**Small molecules identified in a marine algal extract by LC-MS/MS**

This extract of unidentified marine algae was measured as part of an inter-laboratory comparison of liquid chromatography–tandem mass spectrometry on marine dissolved organic matter and algal material. Compounds were named by matching positive-mode fragment spectra to reference libraries, so the list holds only the few molecules with good library matches.

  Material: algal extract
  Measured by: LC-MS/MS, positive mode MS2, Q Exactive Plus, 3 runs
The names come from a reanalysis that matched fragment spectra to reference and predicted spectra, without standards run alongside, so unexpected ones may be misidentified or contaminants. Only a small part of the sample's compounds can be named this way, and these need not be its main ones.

Name,Runs found in
5'-Deoxy-5'-(methylsulfinyl)adenosine,3/3
Dihydroactinidiolide,3/3
Glu-Tyr,3/3
Glycerophosphocholine,3/3
Loliolide,3/3
C2:0 N-Acyl 5-aminovaleric acid,2/3
Tyrosine,2/3

Loliolide and dihydroactinidiolide are both breakdown products of carotenoids, a pattern typical of photosynthetic organisms such as algae. A methylsulfinyl derivative of deoxyadenosine, related to the methionine salvage intermediate methylthioadenosine, was also matched alongside tyrosine and a glutamyl-tyrosine dipeptide.